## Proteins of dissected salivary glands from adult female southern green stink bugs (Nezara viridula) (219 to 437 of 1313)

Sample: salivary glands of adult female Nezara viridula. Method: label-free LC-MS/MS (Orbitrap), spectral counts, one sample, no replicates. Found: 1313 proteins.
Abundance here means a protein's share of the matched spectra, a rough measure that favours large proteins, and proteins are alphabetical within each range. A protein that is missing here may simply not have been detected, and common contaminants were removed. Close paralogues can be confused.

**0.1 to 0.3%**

| gene name | description |
| --- | --- |
| NEZAVI_LOCUS10015 | Aldehyde dehydrogenase domain-containing protein |
| NEZAVI_LOCUS10062 | 40S ribosomal protein S19 |
| NEZAVI_LOCUS10642 | T-complex protein 1 subunit epsilon |
| NEZAVI_LOCUS10924 | 60S ribosomal protein L18a |
| NEZAVI_LOCUS1109 | Tyrosine--tRNA ligase |
| NEZAVI_LOCUS11245 | Small ribosomal subunit protein eS17 |
| NEZAVI_LOCUS11352 | ATP synthase subunit b |
| NEZAVI_LOCUS11415 | Signal recognition particle 54 kDa protein |
| NEZAVI_LOCUS11677 | SRP54-type proteins GTP-binding domain-containing protein |
| NEZAVI_LOCUS11714 | Uncharacterized protein |
| NEZAVI_LOCUS11755 | Annexin |
| NEZAVI_LOCUS12005 | J domain-containing protein |
| NEZAVI_LOCUS12186 | Large ribosomal subunit protein uL14 |
| NEZAVI_LOCUS1222 | Plectin/eS10 N-terminal domain-containing protein |
| NEZAVI_LOCUS12991 | GTP-binding nuclear protein |
| NEZAVI_LOCUS13113 | Tudor domain-containing protein |
| NEZAVI_LOCUS13543 | RRM domain-containing protein |
| NEZAVI_LOCUS13566 | RRM domain-containing protein |
| NEZAVI_LOCUS13768 | NADH-ubiquinone oxidoreductase 75 kDa subunit, mitochondrial |
| NEZAVI_LOCUS14175 | Elongation factor 1-delta |
| NEZAVI_LOCUS14214 | Fatty acid-binding protein, muscle |
| NEZAVI_LOCUS14255 | protein disulfide-isomerase |
| NEZAVI_LOCUS14288 | Cullin-associated NEDD8-dissociated protein 1 |
| NEZAVI_LOCUS14656 | 40S ribosomal protein S14 |
| NEZAVI_LOCUS15056 | glutamine--fructose-6-phosphate transaminase (isomerizing) |
| NEZAVI_LOCUS15172 | Peptidyl-prolyl cis-trans isomerase |
| NEZAVI_LOCUS15213 | RRM domain-containing protein |
| NEZAVI_LOCUS15418 | Protein phosphatase PP2A regulatory subunit A |
| NEZAVI_LOCUS15878 | T-complex protein 1 subunit beta |
| NEZAVI_LOCUS2152 | Aspartate--tRNA ligase, cytoplasmic |
| NEZAVI_LOCUS261 | Cation-transporting ATPase |
| NEZAVI_LOCUS2797 | Aspartate aminotransferase |
| NEZAVI_LOCUS28 | Phosphatidylinositol transfer protein N-terminal domain-containing protein |
| NEZAVI_LOCUS2974 | Histone H2A |
| NEZAVI_LOCUS3552 | Dihydrolipoyllysine-residue succinyltransferase component of 2-oxoglutarate dehydrogenase complex, mitochondrial |
| NEZAVI_LOCUS3678 | Arf-GAP domain-containing protein |
| NEZAVI_LOCUS3839 | Plastin-2 |
| NEZAVI_LOCUS4152 | Uncharacterized protein |
| NEZAVI_LOCUS4394 | C-1-tetrahydrofolate synthase, cytoplasmic |
| NEZAVI_LOCUS4461 | Proline dehydrogenase |
| NEZAVI_LOCUS4577 | Phosphoribosylformylglycinamidine synthase |
| NEZAVI_LOCUS4664 | SHSP domain-containing protein |
| NEZAVI_LOCUS480 | Eukaryotic translation initiation factor 3 subunit H |
| NEZAVI_LOCUS4998 | SUEL-type lectin domain-containing protein |
| NEZAVI_LOCUS510 | RNA helicase |
| NEZAVI_LOCUS52 | Small ribosomal subunit protein uS13 |
| NEZAVI_LOCUS5295 | Large ribosomal subunit protein eL21 |
| NEZAVI_LOCUS5665 | Prohibitin |
| NEZAVI_LOCUS687 | GH26 domain-containing protein |
| NEZAVI_LOCUS7130 | 26S proteasome regulatory subunit 8 |
| NEZAVI_LOCUS7137 | Dolichyl-diphosphooligosaccharide--protein glycosyltransferase 48 kDa subunit |
| NEZAVI_LOCUS7554 | Dihydroorotase |
| NEZAVI_LOCUS76 | protein-glutamine gamma-glutamyltransferase |
| NEZAVI_LOCUS7854 | Uncharacterized protein |
| NEZAVI_LOCUS8224 | RNA helicase |
| NEZAVI_LOCUS86 | Ubiquitin carboxyl-terminal hydrolase 7 |
| NEZAVI_LOCUS9695 | Inosine-5'-monophosphate dehydrogenase |
| NEZAVI_LOCUS9808 | Eukaryotic translation initiation factor 3 subunit B |
| NEZAVI_LOCUS9878 | Eukaryotic peptide chain release factor subunit 1 |

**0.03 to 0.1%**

| gene name | description |
| --- | --- |
| Ak2 | Adenylate kinase |
| NEZAVI_LOCUS10041 | ATP-binding cassette sub-family F member 1 |
| NEZAVI_LOCUS10070 | Small ribosomal subunit protein uS12 |
| NEZAVI_LOCUS10072 | RRM domain-containing protein |
| NEZAVI_LOCUS10099 | RRM domain-containing protein |
| NEZAVI_LOCUS10569 | fumarate hydratase |
| NEZAVI_LOCUS1067 | Oligomycin sensitivity conferral protein |
| NEZAVI_LOCUS10914 | Uncharacterized protein |
| NEZAVI_LOCUS10931 | Proteasome subunit alpha type |
| NEZAVI_LOCUS10936 | Uncharacterized protein |
| NEZAVI_LOCUS11107 | Uncharacterized protein |
| NEZAVI_LOCUS11223 | Cargo transport protein erv29 |
| NEZAVI_LOCUS11323 | Uncharacterized protein |
| NEZAVI_LOCUS1134 | Signal recognition particle subunit SRP68 |
| NEZAVI_LOCUS11363 | Peptidase A1 domain-containing protein |
| NEZAVI_LOCUS11364 | Glucose-6-phosphate isomerase |
| NEZAVI_LOCUS11401 | Alpha-soluble NSF attachment protein |
| NEZAVI_LOCUS11469 | Vacuolar protein sorting-associated protein 35 |
| NEZAVI_LOCUS1153 | Ribosomal L1 domain-containing protein 1 |
| NEZAVI_LOCUS11544 | proton-translocating NAD(P)(+) transhydrogenase |
| NEZAVI_LOCUS11550 | Peptidase S1 domain-containing protein |
| NEZAVI_LOCUS11662 | UBR-type domain-containing protein |
| NEZAVI_LOCUS11885 | Stress-induced-phosphoprotein 1 |
| NEZAVI_LOCUS11914 | V-type proton ATPase subunit H |
| NEZAVI_LOCUS12015 | Eukaryotic translation initiation factor 2A |
| NEZAVI_LOCUS12051 | GAE domain-containing protein |
| NEZAVI_LOCUS12222 | Neuropeptide |
| NEZAVI_LOCUS12276 | Polypeptide N-acetylgalactosaminyltransferase |
| NEZAVI_LOCUS12285 | Isocitrate dehydrogenase |
| NEZAVI_LOCUS12289 | Uncharacterized protein |
| NEZAVI_LOCUS12332 | Proteasome subunit alpha type |
| NEZAVI_LOCUS12361 | Leucine-rich PPR motif-containing protein, mitochondrial |
| NEZAVI_LOCUS12387 | T-complex protein 1 subunit delta |
| NEZAVI_LOCUS12433 | Chaoptin |
| NEZAVI_LOCUS12625 | thioredoxin-dependent peroxiredoxin |
| NEZAVI_LOCUS12627 | Tropomyosin |
| NEZAVI_LOCUS12639 | Transcription factor BTF3 |
| NEZAVI_LOCUS12774 | Large ribosomal subunit protein eL22 |
| NEZAVI_LOCUS12972 | Thioredoxin domain-containing protein |
| NEZAVI_LOCUS13055 | Glycerol-3-phosphate dehydrogenase |
| NEZAVI_LOCUS13199 | Neuropeptide |
| NEZAVI_LOCUS13486 | Very long-chain specific acyl-CoA dehydrogenase, mitochondrial |
| NEZAVI_LOCUS13744 | Ataxin-2 C-terminal domain-containing protein |
| NEZAVI_LOCUS13809 | Glutaredoxin-2, mitochondrial |
| NEZAVI_LOCUS1391 | Large ribosomal subunit protein eL28 |
| NEZAVI_LOCUS13914 | Lipase maturation factor |
| NEZAVI_LOCUS13972 | Pyruvate dehydrogenase E1 component subunit alpha |
| NEZAVI_LOCUS13975 | RNA helicase |
| NEZAVI_LOCUS1421 | Eukaryotic translation initiation factor 3 subunit F |
| NEZAVI_LOCUS14224 | UMP-CMP kinase |
| NEZAVI_LOCUS14253 | Ribosomal protein L19 |
| NEZAVI_LOCUS14304 | Nodal modulator 1 |
| NEZAVI_LOCUS14333 | Actin |
| NEZAVI_LOCUS14405 | Kinesin-like protein |
| NEZAVI_LOCUS14548 | Ribosomal protein L15 |
| NEZAVI_LOCUS14712 | 26S proteasome non-ATPase regulatory subunit 13 |
| NEZAVI_LOCUS14993 | Reticulon-like protein |
| NEZAVI_LOCUS15011 | Amidase domain-containing protein |
| NEZAVI_LOCUS15161 | Prohibitin |
| NEZAVI_LOCUS15183 | small monomeric GTPase |
| NEZAVI_LOCUS15187 | glutathione transferase |
| NEZAVI_LOCUS15188 | Inorganic pyrophosphatase |
| NEZAVI_LOCUS15226 | Acetyltransferase component of pyruvate dehydrogenase complex |
| NEZAVI_LOCUS15345 | Acidic leucine-rich nuclear phosphoprotein 32 family member A |
| NEZAVI_LOCUS15347 | RRM domain-containing protein |
| NEZAVI_LOCUS15400 | Translocon-associated protein subunit beta |
| NEZAVI_LOCUS15564 | Large ribosomal subunit protein uL22 |
| NEZAVI_LOCUS15576 | Arginyl tRNA synthetase N-terminal domain-containing protein |
| NEZAVI_LOCUS15581 | 40S ribosomal protein S24 |
| NEZAVI_LOCUS15772 | Peroxiredoxin-5 |
| NEZAVI_LOCUS15824 | EF-hand domain-containing protein |
| NEZAVI_LOCUS15870 | Protein sly1 homolog |
| NEZAVI_LOCUS1625 | MSP domain-containing protein |
| NEZAVI_LOCUS1839 | Cytosolic purine 5'-nucleotidase |
| NEZAVI_LOCUS1884 | Eukaryotic translation initiation factor 3 subunit I |
| NEZAVI_LOCUS1936 | Translocon Sec61/SecY plug domain-containing protein |
| NEZAVI_LOCUS2091 | ADP-ribosylation factor |
| NEZAVI_LOCUS211 | Glutamate synthase |
| NEZAVI_LOCUS2170 | Eukaryotic translation initiation factor 2 subunit 1 |
| NEZAVI_LOCUS2225 | Pyridoxal-dependent decarboxylase domain-containing protein 1 |
| NEZAVI_LOCUS2250 | E3 UFM1-protein ligase 1 homolog |
| NEZAVI_LOCUS2563 | Venom dipeptidyl peptidase 4 |
| NEZAVI_LOCUS2693 | 60S ribosomal protein L32 |
| NEZAVI_LOCUS2839 | Band 7 domain-containing protein |
| NEZAVI_LOCUS2973 | H15 domain-containing protein |
| NEZAVI_LOCUS3005 | K Homology domain-containing protein |
| NEZAVI_LOCUS3128 | F-ATPase delta subunit |
| NEZAVI_LOCUS3192 | NADP-dependent oxidoreductase domain-containing protein |
| NEZAVI_LOCUS3231 | 26S proteasome regulatory subunit 6B |
| NEZAVI_LOCUS3348 | Serine/threonine-protein phosphatase |
| NEZAVI_LOCUS342 | Vitellogenin |
| NEZAVI_LOCUS3609 | T-complex protein 1 subunit gamma |
| NEZAVI_LOCUS3633 | Nucleosome assembly protein 1-like 4 |
| NEZAVI_LOCUS3838 | Hyaluronan/mRNA-binding protein domain-containing protein |
| NEZAVI_LOCUS3907 | dihydropyrimidinase |
| NEZAVI_LOCUS3979 | Minor histocompatibility antigen H13 |
| NEZAVI_LOCUS4021 | acetyl-CoA C-acyltransferase |
| NEZAVI_LOCUS4022 | 40S ribosomal protein S7 |
| NEZAVI_LOCUS4080 | GOLD domain-containing protein |
| NEZAVI_LOCUS4175 | Microtubule-associated protein RP/EB family member 1 |
| NEZAVI_LOCUS4193 | Calnexin |
| NEZAVI_LOCUS4335 | PCI domain-containing protein |
| NEZAVI_LOCUS4465 | V-type proton ATPase subunit C |
| NEZAVI_LOCUS4484 | Neuroglian |
| NEZAVI_LOCUS4608 | Moesin/ezrin/radixin homolog 1 |
| NEZAVI_LOCUS4670 | Glucosidase 2 subunit beta |
| NEZAVI_LOCUS4686 | K Homology domain-containing protein |
| NEZAVI_LOCUS4771 | Kinectin |
| NEZAVI_LOCUS4871 | GB1/RHD3-type G domain-containing protein |
| NEZAVI_LOCUS4999 | SUEL-type lectin domain-containing protein |
| NEZAVI_LOCUS5173 | Paramyosin |
| NEZAVI_LOCUS5297 | Uncharacterized protein |
| NEZAVI_LOCUS536 | Phosphoglycerate mutase |
| NEZAVI_LOCUS5468 | Rab7 |
| NEZAVI_LOCUS5634 | Nuclear pore complex protein Nup205 |
| NEZAVI_LOCUS5913 | Vesicle-fusing ATPase |
| NEZAVI_LOCUS5949 | RRM domain-containing protein |
| NEZAVI_LOCUS6137 | limulus clotting factor C |
| NEZAVI_LOCUS617 | Large ribosomal subunit protein eL14 |
| NEZAVI_LOCUS6249 | Nidogen |
| NEZAVI_LOCUS6335 | rRNA 2'-O-methyltransferase fibrillarin |
| NEZAVI_LOCUS6399 | AAA+ ATPase domain-containing protein |
| NEZAVI_LOCUS6575 | 40S ribosomal protein S6 |
| NEZAVI_LOCUS6676 | RCC1-like domain-containing protein |
| NEZAVI_LOCUS6695 | Ubiquitin carboxyl-terminal hydrolase |
| NEZAVI_LOCUS6800 | Fatty acyl-CoA reductase |
| NEZAVI_LOCUS689 | GH26 domain-containing protein |
| NEZAVI_LOCUS6902 | NADH dehydrogenase [ubiquinone] flavoprotein 1, mitochondrial |
| NEZAVI_LOCUS7002 | Translocation protein SEC62 |
| NEZAVI_LOCUS7016 | Serpin domain-containing protein |
| NEZAVI_LOCUS7204 | MICOS complex subunit MIC60 |
| NEZAVI_LOCUS7586 | Large ribosomal subunit protein P1 |
| NEZAVI_LOCUS7590 | Peptidase S1 domain-containing protein |
| NEZAVI_LOCUS7669 | Tudor domain-containing protein |
| NEZAVI_LOCUS7699 | Probable enoyl-CoA hydratase, mitochondrial |
| NEZAVI_LOCUS770 | Small ribosomal subunit protein uS17 |
| NEZAVI_LOCUS7715 | Eukaryotic translation initiation factor 3 subunit E |
| NEZAVI_LOCUS7796 | AAA+ ATPase domain-containing protein |
| NEZAVI_LOCUS7812 | Large ribosomal subunit protein eL18 |
| NEZAVI_LOCUS7868 | Tubulin alpha chain |
| NEZAVI_LOCUS7889 | Fatty acid synthase |
| NEZAVI_LOCUS7924 | Uncharacterized protein |
| NEZAVI_LOCUS8323 | alanine transaminase |
| NEZAVI_LOCUS8442 | HECT-type E3 ubiquitin transferase |
| NEZAVI_LOCUS8452 | 26S proteasome non-ATPase regulatory subunit 1/RPN2 N-terminal domain-containing protein |
| NEZAVI_LOCUS8641 | 60S ribosomal protein L11 |
| NEZAVI_LOCUS8782 | Large ribosomal subunit protein uL23 N-terminal domain-containing protein |
| NEZAVI_LOCUS9035 | Glyceraldehyde-3-phosphate dehydrogenase |
| NEZAVI_LOCUS9127 | glycogenin glucosyltransferase |
| NEZAVI_LOCUS9284 | Elongation factor Tu |
| NEZAVI_LOCUS9285 | DRBM domain-containing protein |
| NEZAVI_LOCUS930 | KOW domain-containing protein |
| NEZAVI_LOCUS9453 | Inter-alpha-trypsin inhibitor heavy chain H4-like |
| NEZAVI_LOCUS9465 | 40S ribosomal protein S15 |
| NEZAVI_LOCUS9479 | Peptidase S1 domain-containing protein |
| NEZAVI_LOCUS9647 | RNA helicase |
| NEZAVI_LOCUS9804 | Tr-type G domain-containing protein |
| NEZAVI_LOCUS9859 | Programmed cell death protein 4 |
| NEZAVI_LOCUS9860 | Succinate--CoA ligase |
| NEZAVI_LOCUS9871 | NADP-dependent oxidoreductase domain-containing protein |